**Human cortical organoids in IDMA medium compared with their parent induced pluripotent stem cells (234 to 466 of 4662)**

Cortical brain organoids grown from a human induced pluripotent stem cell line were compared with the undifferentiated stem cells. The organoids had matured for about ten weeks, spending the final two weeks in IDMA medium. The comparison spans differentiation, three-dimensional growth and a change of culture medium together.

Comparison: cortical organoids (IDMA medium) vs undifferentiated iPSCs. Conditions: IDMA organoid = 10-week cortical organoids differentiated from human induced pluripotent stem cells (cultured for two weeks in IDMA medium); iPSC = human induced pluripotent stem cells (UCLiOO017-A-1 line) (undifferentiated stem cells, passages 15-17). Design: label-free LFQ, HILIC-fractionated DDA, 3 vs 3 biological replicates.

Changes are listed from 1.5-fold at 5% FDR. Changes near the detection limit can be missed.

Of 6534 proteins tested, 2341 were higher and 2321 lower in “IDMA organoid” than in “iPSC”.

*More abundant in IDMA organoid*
* CAMK2B, Calcium/calmodulin-dependent protein kinase type II subunit beta  36x
* FRMD4A, FERM domain-containing protein 4A  34x
* H1-0, Histone H1.0  34x
* FN3K, Fructosamine-3-kinase  34x
* TRIO, Triple functional domain protein  34x
* DNM3, Dynamin-3  34x
* AFAP1, Actin filament-associated protein 1  34x
* BSCL2, Seipin  34x
* NNT, NAD(P) transhydrogenase, mitochondrial  33x
* CACNA2D1, Voltage-dependent calcium channel subunit alpha-2/delta-1  32x
* SYN2, Synapsin-2  32x
* GRIP1, Glutamate receptor-interacting protein 1  31x
* PTGFRN, Prostaglandin F2 receptor negative regulator  31x
* NELL2, Protein kinase C-binding protein NELL2  31x
* RAPGEF2, Rap guanine nucleotide exchange factor 2  30x
* GAP43, Neuromodulin  29x
* KIFAP3, Kinesin-associated protein 3  29x
* TRIM3, Tripartite motif-containing protein 3  28x
* SYN1, Synapsin-1  28x
* NIPSNAP3A, Protein NipSnap homolog 3A  28x
* MACROH2A2, Core histone macro-H2A.2  28x
* KCTD12, BTB/POZ domain-containing protein KCTD12  27x
* CDK5, Cyclin-dependent kinase 5  27x
* GPSM1, G-protein-signaling modulator 1  26x
* TMEM132A, Transmembrane protein 132A  26x
* CAMKV, CaM kinase-like vesicle-associated protein  26x
* CNKSR2, Connector enhancer of kinase suppressor of ras 2  26x
* ATP2B4, Plasma membrane calcium-transporting ATPase 4  25x
* CAMK2D, calcium/calmodulin-dependent protein kinase  25x
* GDI1, Rab GDP dissociation inhibitor alpha  25x
* SARM1, NAD(+) hydrolase SARM1  25x
* ADGRL1, Adhesion G protein-coupled receptor L1  24x
* SOS1, Son of sevenless homolog 1  24x
* AGO3, Protein argonaute-3  24x
* PDK1, [Pyruvate dehydrogenase (acetyl-transferring)] kinase isozyme 1, mitochondrial  23x
* RAB33A, Ras-related protein Rab-33A  23x
* MAP1B, Microtubule-associated protein 1B  23x
* CRMP1, Dihydropyrimidinase-related protein 1  22x
* ABR, Active breakpoint cluster region-related protein  22x
* GNB2, Guanine nucleotide-binding protein G(I)/G(S)/G(T) subunit beta-2  22x
* STXBP1, Syntaxin-binding protein 1  21x
* OLFM1, Noelin  21x
* GNAI1, Guanine nucleotide-binding protein G(i) subunit alpha-1  20x
* NADK2, NAD kinase 2, mitochondrial  20x
* ARL8A, ADP-ribosylation factor-like protein 8A  20x
* GABRA3, Gamma-aminobutyric acid receptor subunit alpha-3  20x
* PLCL2, Inactive phospholipase C-like protein 2  20x
* CHCHD6, MICOS complex subunit MIC25  20x
* AKT1, RAC-alpha serine/threonine-protein kinase  20x
* ATCAY, Caytaxin  20x
* SCRN1, Secernin-1  20x
* RANBP6, Ran-binding protein 6  19x
* TGFBRAP1, Transforming growth factor-beta receptor-associated protein 1  19x
* HSPA4L, Heat shock 70 kDa protein 4L  19x
* PPM1E, Protein phosphatase 1E  19x
* ACOX1, Peroxisomal acyl-coenzyme A oxidase 1  19x
* SHTN1, Shootin-1  18x
* PPP3CB, Serine/threonine-protein phosphatase 2B catalytic subunit beta isoform  18x

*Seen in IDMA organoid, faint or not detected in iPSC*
* PRRT2, Proline-rich transmembrane protein 2  3/3 replicates
* GRM5, Metabotropic glutamate receptor 5  3/3 replicates
* GRIA2, Glutamate receptor 2  3/3 replicates
* CD200, OX-2 membrane glycoprotein  3/3 replicates
* TENM4, Teneurin-4  3/3 replicates
* ARL6IP5, PRA1 family protein 3  3/3 replicates
* SNAP25, Synaptosomal-associated protein 25  3/3 replicates
* CYRIA, CYFIP-related Rac1 interactor A  3/3 replicates
* CADM3, Cell adhesion molecule 3  3/3 replicates
* EFNB1, Ephrin-B1  3/3 replicates
* DOCK3, Dedicator of cytokinesis protein 3  3/3 replicates
* PHF24, PHD finger protein 24  3/3 replicates
* TPPP, Tubulin polymerization-promoting protein  3/3 replicates
* HINT3, Adenosine 5'-monophosphoramidase HINT3  3/3 replicates
* CELF2, CUGBP Elav-like family member 2  3/3 replicates
* SRGAP1, SLIT-ROBO Rho GTPase-activating protein 1  3/3 replicates
* NDRG1, Protein NDRG1  3/3 replicates
* SYNGAP1, Ras/Rap GTPase-activating protein SynGAP  3/3 replicates
* NTRK2, BDNF/NT-3 growth factors receptor  3/3 replicates
* ATP5F1D, ATP synthase F(1) complex subunit delta, mitochondrial  3/3 replicates
* CORO2B, Coronin-2B  3/3 replicates
* PIK3CB, Phosphatidylinositol 4,5-bisphosphate 3-kinase catalytic subunit beta isoform  3/3 replicates
* DPP7, Dipeptidyl peptidase 2  3/3 replicates
* SYNE1, Nesprin-1  3/3 replicates
* LRRC4B, Leucine-rich repeat-containing protein 4B  3/3 replicates
* PDE2A, cGMP-dependent 3',5'-cyclic phosphodiesterase  3/3 replicates
* SLC1A2, Excitatory amino acid transporter 2  3/3 replicates
* EFNB3, Ephrin-B3  3/3 replicates
* RPS15, Small ribosomal subunit protein uS19  3/3 replicates
* PLXNC1, Plexin-C1  3/3 replicates
* LY6H, Lymphocyte antigen 6H  3/3 replicates
* PRKCB, Protein kinase C beta type  3/3 replicates
* MAPK8IP3, C-Jun-amino-terminal kinase-interacting protein 3  3/3 replicates
* SYNM, Synemin  3/3 replicates
* PNPLA8, Calcium-independent phospholipase A2-gamma  3/3 replicates
* GNAZ, Guanine nucleotide-binding protein G(z) subunit alpha  3/3 replicates
* EPS8, Epidermal growth factor receptor kinase substrate 8  3/3 replicates
* PHYHIPL, Phytanoyl-CoA hydroxylase-interacting protein-like  3/3 replicates
* PCDH19, Protocadherin-19  3/3 replicates
* BSN, Protein bassoon  3/3 replicates
* CPNE6, Copine-6  3/3 replicates
* PRKCG, Protein kinase C gamma type  3/3 replicates
* SCGN, Secretagogin  3/3 replicates
* TBR1, T-box brain protein 1  3/3 replicates
* PLPPR4, Phospholipid phosphatase-related protein type 4  3/3 replicates
* NTM, Neurotrimin  3/3 replicates
* PTPRO, Receptor-type tyrosine-protein phosphatase O  3/3 replicates
* EFNB2, Ephrin-B2  3/3 replicates
* ACTL6B, Actin-like protein 6B  3/3 replicates
* CPNE4, Copine-4  3/3 replicates
* SRR, Serine racemase  3/3 replicates
* AMER2, APC membrane recruitment protein 2  3/3 replicates
* ATP1B2, Sodium/potassium-transporting ATPase subunit beta-2  3/3 replicates
* KLHL14, Kelch-like protein 14  3/3 replicates
* SIRPA/SIRPB1, Tyrosine-protein phosphatase non-receptor type substrate 1  3/3 replicates
* SLC8A2, Sodium/calcium exchanger 2  3/3 replicates
* NGEF, Ephexin-1  3/3 replicates
* NFIA, Nuclear factor 1 A-type  3/3 replicates

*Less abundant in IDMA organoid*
* ZC3HAV1, Zinc finger CCCH-type antiviral protein 1  26x
* HAUS6, HAUS augmin-like complex subunit 6  25x
* OTUD4, OTU domain-containing protein 4  25x
* IQGAP1, Ras GTPase-activating-like protein IQGAP1  25x
* TBC1D4, TBC1 domain family member 4  24x
* DNMT3A, DNA (cytosine-5)-methyltransferase 3A  24x
* ROCK1, Rho-associated protein kinase 1  24x
* LRBA, Lipopolysaccharide-responsive and beige-like anchor protein  24x
* PHC1, Polyhomeotic-like protein 1  24x
* NOL6, Nucleolar protein 6  24x
* DDX56, Probable ATP-dependent RNA helicase DDX56  24x
* GPATCH8, G patch domain-containing protein 8  24x
* PALD1, Paladin  24x
* KRT19, Keratin, type I cytoskeletal 19  23x
* UTP6, U3 small nucleolar RNA-associated protein 6 homolog  23x
* PUS7, Pseudouridylate synthase 7 homolog  23x
* PCK2, Phosphoenolpyruvate carboxykinase [GTP], mitochondrial  22x
* PARD6B, Partitioning defective 6 homolog beta  22x
* RFC1, Replication factor C subunit 1  22x
* EIF3G, Eukaryotic translation initiation factor 3 subunit G  22x
* ORC2, Origin recognition complex subunit 2  21x
* POLR1B, DNA-directed RNA polymerase I subunit RPA2  21x
* TTI1, TELO2-interacting protein 1 homolog  21x
* UBE2S, Ubiquitin-conjugating enzyme E2 S  21x
* TXLNG, Gamma-taxilin  21x
* DSN1, Kinetochore-associated protein DSN1 homolog  21x
* MCM5, DNA replication licensing factor MCM5  21x
* IGF2BP1, Insulin-like growth factor 2 mRNA-binding protein 1  21x
* MOV10, Helicase MOV-10  21x
* NEDD1, Protein NEDD1  21x
* WAPL, Wings apart-like protein homolog  21x
* UNC45A, Protein unc-45 homolog A  21x
* BCAM, Basal cell adhesion molecule  20x
* KPNA2, Importin subunit alpha-1  20x
* PRIM1, DNA primase small subunit  20x
* TAF4, Transcription initiation factor TFIID subunit 4  20x
* PIK3C2A, Phosphatidylinositol 4-phosphate 3-kinase C2 domain-containing subunit alpha  20x
* RRBP1, Ribosome-binding protein 1  20x
* SPATS2L, SPATS2-like protein  20x
* DNTTIP2, Deoxynucleotidyltransferase terminal-interacting protein 2  19x
* UHRF2, E3 ubiquitin-protein ligase UHRF2  19x
* NOC2L, Nucleolar complex protein 2 homolog  19x
* IPO4, Importin-4  19x
* PLEKHA5, Pleckstrin homology domain-containing family A member 5  19x
* CDCA7L, Cell division cycle-associated 7-like protein  19x
* TRIP13, Pachytene checkpoint protein 2 homolog  19x
* ANAPC1, Anaphase-promoting complex subunit 1  19x
* CTSC, Dipeptidyl peptidase 1  19x
* ESYT1, Extended synaptotagmin-1  19x
* EIF2AK4, eIF-2-alpha kinase GCN2  19x
* MYCBP, c-Myc-binding protein  19x
* MCM6, DNA replication licensing factor MCM6  18x
* DDX27, Probable ATP-dependent RNA helicase DDX27  18x
* NOP2, 28S rRNA (cytosine(4447)-C(5))-methyltransferase  18x
* POLD1, DNA polymerase delta catalytic subunit  18x
* PKN2, Serine/threonine-protein kinase N2  18x
* LPP, Lipoma-preferred partner  17x
* ITGB5, Integrin beta-5  17x

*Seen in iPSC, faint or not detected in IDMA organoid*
* ADI1, Acireductone dioxygenase  3/3 replicates
* ESRP1, Epithelial splicing regulatory protein 1  3/3 replicates
* KIF22, Kinesin-like protein KIF22  3/3 replicates
* ALMS1, Centrosome-associated protein ALMS1  3/3 replicates
* NID1, Nidogen-1  3/3 replicates
* UBE2C, Ubiquitin-conjugating enzyme E2 C  3/3 replicates
* PDLIM7, PDZ and LIM domain protein 7  3/3 replicates
* FGF2, Fibroblast growth factor 2  3/3 replicates
* FANCI, Fanconi anemia group I protein  3/3 replicates
* L1RE1, LINE-1 retrotransposable element ORF1 protein  3/3 replicates
* ERCC6L, DNA excision repair protein ERCC-6-like  3/3 replicates
* GINS4, DNA replication complex GINS protein SLD5  3/3 replicates
* USP28, Ubiquitin carboxyl-terminal hydrolase 28  3/3 replicates
* ANXA3, Annexin A3  3/3 replicates
* JARID2, Protein Jumonji  3/3 replicates
* BLM, RecQ-like DNA helicase BLM  3/3 replicates
* ARHGAP8, Rho GTPase-activating protein 8  3/3 replicates
* PRIM2, DNA primase large subunit  3/3 replicates
* AP1M2, AP-1 complex subunit mu-2  3/3 replicates
* LSR, Lipolysis-stimulated lipoprotein receptor  3/3 replicates
* ENPP1, Ectonucleotide pyrophosphatase/phosphodiesterase family member 1  3/3 replicates
* ARID3A, AT-rich interactive domain-containing protein 3A  3/3 replicates
* GPATCH4, G patch domain-containing protein 4  3/3 replicates
* GFPT2, Glutamine--fructose-6-phosphate aminotransferase [isomerizing] 2  3/3 replicates
* ERH, Enhancer of rudimentary homolog  3/3 replicates
* PKP2, Plakophilin-2  3/3 replicates
* LAMB2, Laminin subunit beta-2  3/3 replicates
* KNTC1, Kinetochore-associated protein 1  3/3 replicates
* TMEM256, Transmembrane protein 256  3/3 replicates
* POLR3G, DNA-directed RNA polymerase III subunit RPC7  3/3 replicates
* SMPDL3B, Acid sphingomyelinase-like phosphodiesterase 3b  3/3 replicates
* KIF20B, Kinesin-like protein KIF20B  3/3 replicates
* TDRP, Testis development-related protein  3/3 replicates
* CFAP298, Cilia- and flagella-associated protein 298  3/3 replicates
* ARHGEF16, Rho guanine nucleotide exchange factor 16  3/3 replicates
* MGA, MAX gene-associated protein  3/3 replicates
* HDAC1, Histone deacetylase 1  3/3 replicates
* CPVL, Probable serine carboxypeptidase CPVL  3/3 replicates
* SNAP23, Synaptosomal-associated protein 23  3/3 replicates
* ZNF217, Zinc finger protein 217  3/3 replicates
* BAZ2A, Bromodomain adjacent to zinc finger domain protein 2A  3/3 replicates
* ARAP1, Arf-GAP with Rho-GAP domain, ANK repeat and PH domain-containing protein 1  3/3 replicates
* INCENP, Inner centromere protein  3/3 replicates
* HDAC7, Histone deacetylase 7  3/3 replicates
* EPHA1, Ephrin type-A receptor 1  3/3 replicates
* MYO1D, Unconventional myosin-Id  3/3 replicates
* STXBP2, Syntaxin-binding protein 2  3/3 replicates
* CKAP2, Cytoskeleton-associated protein 2  3/3 replicates
* OCLN, Occludin  3/3 replicates
* POU5F1, POU domain, class 5, transcription factor 1  3/3 replicates
* TRIP10, Cdc42-interacting protein 4  3/3 replicates
* HMGN5, High mobility group nucleosome-binding domain-containing protein 5  3/3 replicates
* CECR2, Chromatin remodeling regulator CECR2  3/3 replicates
* CHTF18, Chromosome transmission fidelity protein 18 homolog  3/3 replicates
* HMMR, Hyaluronan mediated motility receptor  3/3 replicates
* CDCA8, Borealin  3/3 replicates
* C6orf132, Uncharacterized protein C6orf132  3/3 replicates
* TCF3, Transcription factor E2-alpha  3/3 replicates
* CDK12, Cyclin-dependent kinase 12  3/3 replicates